**ISOC2 (Isochorismatase domain-containing protein 2) in Macaca fascicularis**

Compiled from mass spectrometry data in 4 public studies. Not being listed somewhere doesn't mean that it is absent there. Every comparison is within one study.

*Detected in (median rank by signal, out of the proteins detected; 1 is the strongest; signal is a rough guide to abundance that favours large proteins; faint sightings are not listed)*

sperm | no. 250 of 1500 (1 study)
liver | no. 900 of 4300 (1 study)
spinal cord | no. 2600 of 5200 (1 study)
cerebral cortex | no. 2800 of 5300 (1 study)

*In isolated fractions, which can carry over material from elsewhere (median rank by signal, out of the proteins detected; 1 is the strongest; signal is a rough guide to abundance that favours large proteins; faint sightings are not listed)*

cerebral cortex, synaptosomes | no. 1500 of 7900 (1 study)